**Phosphorylation sites in human liver cancer cells overexpressing PIM3 compared with control cells**

PIM3 belongs to the PIM family of serine/threonine kinases. These kinases lack a regulatory domain and are constitutively active, so their activity is governed mainly by how much is made, and they are often raised in cancers, including liver cancer. Human liver cancer cells overexpressing PIM3 were compared with control cells. Phosphopeptides were enriched on titanium dioxide and quantified without labels.

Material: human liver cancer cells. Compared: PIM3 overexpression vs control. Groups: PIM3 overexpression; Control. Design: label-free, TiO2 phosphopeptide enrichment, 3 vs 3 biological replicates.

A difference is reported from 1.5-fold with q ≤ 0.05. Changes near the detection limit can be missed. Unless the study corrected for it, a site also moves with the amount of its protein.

Of 5010 phosphorylation sites tested, 190 were higher and 114 lower in “PIM3 overexpression” than in “Control”.

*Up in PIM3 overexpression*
gene,site,accession,factor,consistent_replicates
CKAP4,S26,Q07065,5.7x,3/3
SPECC1L,S385,Q69YQ0,5.4x,3/3
SPECC1L,S389,Q69YQ0,4.9x,2/2
NFKB2,S222,Q00653,4.8x,3/3
CAV1,S37,Q03135,4.4x,3/3
VIM,S73,P08670,4.1x,3/3
VCL,S566,P18206,4x,3/3
EXOC8,S19,Q8IYI6,3.9x,3/3
AHNAK,S5857,Q09666,3.8x,3/3
DSC2,S873,Q02487,3.7x,3/3
UTP14A,S31,Q9BVJ6,3.5x,2/2
VIM,S56,P08670,3.3x,2/2
SLC2A3,S485,P11169,3.2x,3/3
PLS3,S293,P13797,3.2x,3/3
PPP1R12A,S299,O14974,3.1x,3/3
SLC16A2,S8,P36021,3.1x,2/2
SCAF11,S1170,Q99590,3.1x,3/3
ACBD5,S418,Q5T8D3,3.1x,3/3
PLXNC1,S725,O60486,3.1x,3/3
NFKB2,S23,Q00653,3.1x,3/3
OCIAD1,S108,Q9NX40,3x,3/3
SPTBN1,S2165,Q01082,3x,3/3
ID1,S36,P41134,2.9x,3/3
ANLN,S792,Q9NQW6,2.8x,3/3
PPP2R5A,S41,Q15172,2.8x,3/3
POF1B,S56,Q8WVV4,2.8x,3/3
GLCCI1,T350,Q86VQ1,2.8x,3/3
TPCN1,S766,Q9ULQ1,2.7x,2/2
FILIP1L,S791,Q4L180,2.7x,3/3
LRPAP1,S50,P30533,2.7x,3/3
H1-2,S2,P16403,2.6x,3/3
WWC1,S947,Q8IX03,2.6x,2/2
MYOF,S1915,Q9NZM1,2.6x,3/3
POLR1F,S60,Q3B726,2.6x,3/3
SMTN,S277,P53814,2.6x,3/3
CCS,S267,O14618,2.5x,3/3
VIM,S7,P08670,2.5x,3/3
YIF1A,S12,O95070,2.5x,2/2
OPTN,S342,Q96CV9,2.5x,3/3
RAI14,T297,Q9P0K7,2.5x,3/3
WDR13,S79,Q9H1Z4,2.5x,3/3
MKI67,S357,P46013,2.5x,3/3
RAD18,S142,Q9NS91,2.4x,2/2
CHEK2,S260,O96017,2.4x,3/3
GJA1,S306,P17302,2.4x,3/3
RAB32,S71,Q13637,2.4x,3/3
KLC4,S566,Q9NSK0,2.4x,3/3
VIM,S459,P08670,2.4x,2/2
ITGB4,T1487,P16144,2.4x,2/2
GPR137C,S357,Q8N3F9,2.3x,3/3
SRSF2,S191,Q01130,2.3x,3/3
TTC7A,S678 and/or S679,Q9ULT0,2.3x,3/3
DST,S2551,Q03001,2.3x,3/3
CDK18,S16,Q07002,2.3x,3/3
WWC1,S876,Q8IX03,2.3x,3/3
VCL,S345,P18206,2.3x,3/3
VCL,S346,P18206,2.3x,3/3
SMTN,S514,P53814,2.3x,3/3
GPRC5C,S398,Q9NQ84,2.3x,2/2
TP53BP1,S1362,Q12888,2.2x,3/3
MAP4,S928,P27816,2.2x,3/3
SEPTIN7,S423,Q16181,2.2x,3/3
PRR36,S110,Q9H6K5,2.2x,3/3
DSP,S2209,P15924,2.2x,3/3
AHNAK,S5031,Q09666,2.2x,3/3
SMTN,S341,P53814,2.2x,3/3
H1-4,S36,P10412,2.2x,3/3
SMTN,S304,P53814,2.2x,3/3
TNKS1BP1,S872,Q9C0C2,2.2x,3/3
TCEAL4,S13,Q96EI5,2.2x,2/2
TP53BP1,S1673,Q12888,2.2x,3/3
SHB,S211,Q15464,2.2x,3/3
FNBP1L,S295,Q5T0N5,2.2x,3/3
KLC2,S557,Q9H0B6,2.1x,3/3
ARHGAP1,S27,Q07960,2.1x,3/3
ITGB4,T1530,P16144,2.1x,3/3
SIK1,S575,P57059,2.1x,3/3
SCAMP3,S76,O14828,2.1x,3/3
GPRC5C,S431,Q9NQ84,2x,3/3
JUN,S73,P05412,2x,3/3
NFKB2,S812,Q00653,2x,3/3
SLBP,S182,Q14493,2x,3/3
PACS2,S416,Q86VP3,2x,3/3
VAMP8,S5,Q9BV40,2x,3/3
MTDH,S568,Q86UE4,2x,3/3
RIF1,S2393,Q5UIP0,2x,3/3
FAF1,S582,Q9UNN5,2x,3/3
BRCA1,S753,P38398,2x,3/3
MACF1,S4496,Q9UPN3,2x,3/3
AKAP5,S178,P24588,2x,3/3
AJUBA,S79,Q96IF1,2x,3/3
TNKS1BP1,S893,Q9C0C2,1.9x,3/3
RAPGEF1,S296,Q13905,1.9x,3/3
VCL,S721,P18206,1.9x,3/3
PHLDB2,S415,Q86SQ0,1.9x,3/3
DBNL,S232,Q9UJU6,1.9x,3/3
PPP1R18,S224,Q6NYC8,1.9x,3/3
AHNAK,S5851,Q09666,1.9x,3/3
CD2AP,S582,Q9Y5K6,1.9x,3/3
TNS3,S1441,Q68CZ2,1.9x,3/3
NRBP1,S14,Q9UHY1,1.9x,3/3
PGRMC2,S90,O15173,1.9x,3/3
ARHGAP29,S179,Q52LW3,1.9x,3/3
CHEK1,S317,O14757,1.9x,3/3
SCYL2,S677,Q6P3W7,1.9x,3/3
ITGB4,S1494,P16144,1.9x,3/3
MELK,S529,Q14680,1.9x,3/3
CCDC88A,S1417,Q3V6T2,1.9x,3/3
BICC1,S637,Q9H694,1.9x,2/2
EPB41L1,S870,Q9H4G0,1.9x,3/3
INPP5F,S935,Q9Y2H2,1.9x,3/3
CARHSP1,S52,Q9Y2V2,1.9x,3/3
SYNGR2,S3,O43760,1.8x,3/3
TRIM28,S697,Q13263,1.8x,3/3
ANLN,S323,Q9NQW6,1.8x,3/3
GLCCI1,S223,Q86VQ1,1.8x,3/3
NSUN2,S593,Q08J23,1.8x,3/3
RASAL2,S841,Q9UJF2,1.8x,3/3
KRT8,S44,P05787,1.8x,3/3
HEBP2,S181,Q9Y5Z4,1.8x,3/3
ZZZ3,S82,Q8IYH5,1.8x,3/3
TAGLN2,S163,P37802,1.8x,3/3
ITGB4,S1547,P16144,1.8x,3/3
DLG5,S1263,Q8TDM6,1.8x,3/3
UBTF,S484,P17480,1.8x,3/3
CYP4X1,S241,Q8N118,1.8x,3/3
ARHGAP29,S176,Q52LW3,1.8x,3/3
FLII,S856,Q13045,1.8x,3/3
HNRNPM,S701,P52272,1.8x,3/3
STX12,S142,Q86Y82,1.8x,3/3
UBTF,S638,P17480,1.8x,3/3
PPP1R7,S12,Q15435,1.8x,3/3
MAP4,S941,P27816,1.8x,3/3
DBN1,S142,Q16643,1.8x,3/3
HNRNPM,S452,P52272,1.8x,3/3
EEIG2,S208,Q5T8I3,1.8x,3/3
TP53BP1,S862,Q12888,1.8x,2/2
PXN,S258,P49023,1.8x,3/3
PLAA,S50,Q9Y263,1.7x,3/3
ARHGEF5,S57,Q12774,1.7x,3/3
PMS2CL,S59,Q68D20,1.7x,3/3
PALM,S116,O75781,1.7x,3/3
ATAD2,S1302,Q6PL18,1.7x,3/3
MDC1,S998,Q14676,1.7x,3/3
CTDSPL,S33,O15194,1.7x,3/3
DBN1,S337,Q16643,1.7x,3/3
DENND5A,S193,Q6IQ26,1.7x,3/3
AJUBA,S263,Q96IF1,1.7x,3/3
IGF1R,T1366,P08069,1.7x,3/3
ABCF1,S166,Q8NE71,1.7x,3/3
BAZ1B,S349,Q9UIG0,1.7x,2/2
TRIP12,S987,Q14669,1.7x,2/2
TMEM184C,S344,Q9NVA4,1.7x,3/3
TNKS1BP1,S221,Q9C0C2,1.7x,3/3
VCL,S434,P18206,1.7x,3/3
CARMIL1,S933,Q5VZK9,1.7x,3/3
PAK1,S144,Q13153,1.7x,3/3
AFDN,S512,P55196,1.7x,3/3
EIF4B,S504,P23588,1.7x,3/3
KIAA0930,S324,Q6ICG6,1.7x,3/3
FANCI,S407,Q9NVI1,1.7x,3/3
CDK13,S400,Q14004,1.7x,3/3
KRT8,S43,P05787,1.7x,3/3
AKAP13,S1929,Q12802,1.7x,3/3
NPAT,S554,Q14207,1.7x,3/3
EPB41L2,S715,O43491,1.6x,3/3
TOPBP1,S888,Q92547,1.6x,3/3
MSH6,S830,P52701,1.6x,3/3
ANLN,S485,Q9NQW6,1.6x,3/3
RIF1,S1688,Q5UIP0,1.6x,3/3
PWP1,S485,Q13610,1.6x,3/3
AFDN,T1330,P55196,1.6x,3/3
NSMCE4A,S30,Q9NXX6,1.6x,3/3
MAP4K5,S335,Q9Y4K4,1.6x,3/3
RNF13,T380,O43567,1.6x,3/3
LIMA1,S4,Q9UHB6,1.6x,3/3
PLIN3,S241,O60664,1.6x,3/3
EPS8L2,S570,Q9H6S3,1.6x,3/3
MYO1C,S408,O00159,1.6x,3/3
UBE4B,S803,O95155,1.6x,3/3
PLCG1,S1248,P19174,1.6x,3/3
PROX1,S199,Q92786,1.6x,3/3
CCDC102A,S12,Q96A19,1.6x,3/3
AFDN,S1779,P55196,1.6x,3/3
RPL12,S126,P30050,1.6x,3/3
MYO9B,S1354,Q13459,1.5x,3/3
CENPT,S47,Q96BT3,1.5x,3/3
RECQL5,T839,O94762,1.5x,3/3
MPRIP,S993,Q6WCQ1,1.5x,3/3
EEF2,T435,P13639,1.5x,3/3

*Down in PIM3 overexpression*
gene,residue,accession,factor,consistent_replicates
SNRNP70,S268,P08621,48x,2/2
TRA2B,S97,P62995,31x,2/2
SEC16A,S1359,O15027,11x,3/3
MAP1B,S1427,P46821,8.1x,2/2
NSUN2,S743,Q08J23,7x,3/3
MAPK7,S731 and/or T733,Q13164,7x,2/2
NRBP1,S2,Q9UHY1,6.8x,3/3
MAP1B,S1779,P46821,6.3x,2/2
EIF4B,T420,P23588,6.2x,3/3
NUP153,S330,P49790,5.2x,2/2
OSBPL11,S181,Q9BXB4,5x,3/3
MAP1B,S1852,P46821,4.9x,2/2
AP3B1,S750,O00203,4.8x,3/3
SLC12A2,T212 and/or T217,P55011,4.8x,2/2
MAP1B,S1782 and/or T1788,P46821,4.3x,3/3
ATP1A1,Y55,P05023,4.2x,3/3
IGFBP3,S201,P17936,3.9x,3/3
NOP56,S519,O00567,3.7x,3/3
RLF,S385,Q13129,3.7x,3/3
ITGA5,S127,P08648,3.6x,3/3
BCLAF1,S753,Q9NYF8,3.6x,2/2
PBDC1,S197,Q9BVG4,3.5x,3/3
SRRM2,S1984,Q9UQ35,3.5x,3/3
QSOX2,S578,Q6ZRP7,3.4x,2/2
PHYHIPL,S15,Q96FC7,3.3x,3/3
PAGR1,S237,Q9BTK6,3.2x,2/2
SLC7A2,S455,P52569,3x,3/3
SIK3,S866,Q9Y2K2,2.9x,3/3
SLC7A2,S446,P52569,2.9x,3/3
PDXDC1,S721,Q6P996,2.9x,3/3
HDGF,S107,P51858,2.8x,3/3
CCDC86,S18 and/or S21,Q9H6F5,2.7x,2/2
DKC1,S451,O60832,2.7x,3/3
GAB1,Y659,Q13480,2.7x,2/2
ARHGEF28,S758,Q8N1W1,2.5x,3/3
SSR1,S281,P43307,2.5x,2/2
ADD3,S677,Q9UEY8,2.5x,3/3
CARMIL1,S1288,Q5VZK9,2.5x,3/3
ZC3H13,T317,Q5T200,2.5x,3/3
ZC3H13,S875,Q5T200,2.5x,3/3
ATP8B1,S1207,O43520,2.5x,3/3
RAB3IL1,S68,Q8TBN0,2.4x,3/3
TCEA1,S81,P23193,2.4x,3/3
YLPM1,S1303,P49750,2.4x,3/3
SRRM2,S782,Q9UQ35,2.4x,3/3
SLC7A2,S464,P52569,2.4x,3/3
SLC12A6,S1032,Q9UHW9,2.4x,3/3
KDM4B,S622,O94953,2.3x,3/3
ADD3,S673,Q9UEY8,2.3x,3/3
ZCCHC8,S427,Q6NZY4,2.3x,3/3
SF3B2,S343,Q13435,2.3x,3/3
NR2C1,S215,P13056,2.3x,3/3
RNF169,S339,Q8NCN4,2.3x,3/3
TJP2,S413,Q9UDY2,2.2x,3/3
EIF5B,S164,O60841,2.2x,3/3
PGBD5,S521,Q8N414,2.2x,3/3
SPEN,S1268 and/or S1278,Q96T58,2.2x,2/2
MOCOS,S530,Q96EN8,2.2x,3/3
LMNA,S628,P02545,2.2x,2/2
FOXD3,S46,Q9UJU5,2.1x,2/2
MCMBP,S167,Q9BTE3,2.1x,3/3
MTMR3,S613,Q13615,2.1x,3/3
SSX2IP,S536 and/or S540,Q9Y2D8,2.1x,3/3
ATP1A1,Y260,P05023,2.1x,3/3
MDN1,S4538,Q9NU22,2.1x,2/2
PNPLA2,S428,Q96AD5,2.1x,2/2
PNISR,S670,Q8TF01,2x,3/3
ZFC3H1,S28,O60293,2x,3/3
RBM34,S14,P42696,2x,3/3
AKAP12,S283,Q02952,2x,3/3
MGAT4A,S474,Q9UM21,2x,3/3
EPRS1,S1000,P07814,2x,3/3
EHBP1,S787,Q8NDI1,1.9x,2/2
SON,S94,P18583,1.9x,3/3
PAK2,T143,Q13177,1.9x,3/3
ZC3H13,T263 and/or S265,Q5T200,1.9x,3/3
EMSY,S195,Q7Z589,1.9x,3/3
MINDY1,S103,Q8N5J2,1.9x,3/3
CTNNA1,S652,P35221,1.9x,3/3
RBM7,S204,Q9Y580,1.9x,3/3
MAP3K6,S964,O95382,1.9x,3/3
ZFP36,S60,P26651,1.8x,3/3
TSPAN13,S143,O95857,1.8x,3/3
RANBP2,T779,P49792,1.8x,3/3
PPP2R5A,S38,Q15172,1.8x,3/3
DIS3,S215,Q9Y2L1,1.8x,3/3
SEMA4B,S830,Q9NPR2,1.8x,3/3
RBM7,S136,Q9Y580,1.8x,3/3
TSC22D1,S414,Q15714,1.8x,3/3
PCM1,T79 and/or T82,Q15154,1.8x,3/3
AIFM1,S266,O95831,1.8x,3/3
EPS15,S790,P42566,1.8x,3/3
TANC2,S400 and/or S404,Q9HCD6,1.8x,3/3
ZFC3H1,S352,O60293,1.8x,3/3
AKAP8,S339,O43823,1.8x,3/3
GPAT3,S68,Q53EU6,1.8x,3/3
NOP2,S58,P46087,1.7x,3/3
ANKS4B,S283,Q8N8V4,1.7x,3/3
NCKAP5L,S767,Q9HCH0,1.7x,3/3
NMD3,S468,Q96D46,1.7x,3/3
H2AX,S140,P16104,1.7x,3/3
NSUN5P2,S143,Q63ZY6,1.7x,3/3
PTPN13,S890,Q12923,1.7x,3/3
DNPH1,S169,O43598,1.6x,3/3
ERC1,S807,Q8IUD2,1.6x,3/3
MEPCE,T213,Q7L2J0,1.6x,3/3
LRRFIP1,S766,Q32MZ4,1.6x,3/3
HSPA4L,S74,O95757,1.6x,3/3
SYNPO,S580,Q8N3V7,1.5x,3/3
XPO5,S416,Q9HAV4,1.5x,3/3
PLEKHA6,S808,Q9Y2H5,1.5x,3/3
SFT2D2,S9,O95562,1.5x,3/3
RPL15,S34,P61313,1.5x,3/3
TXLNG,S97,Q9NUQ3,1.5x,3/3

Many of the sites higher with PIM3 lie on cytoskeletal and adhesion proteins, including vimentin (S56 and S73), vinculin, caveolin-1, plastin-3 and the myosin phosphatase targeting subunit PPP1R12A, which fits a role in cell migration. Among the lower sites, four are on MAP1B, and some of the largest decreases are on the splicing factors SNRNP70 and TRA2B. Site intensities were not corrected for the amount of each protein, so some differences may reflect changes in protein level rather than phosphorylation.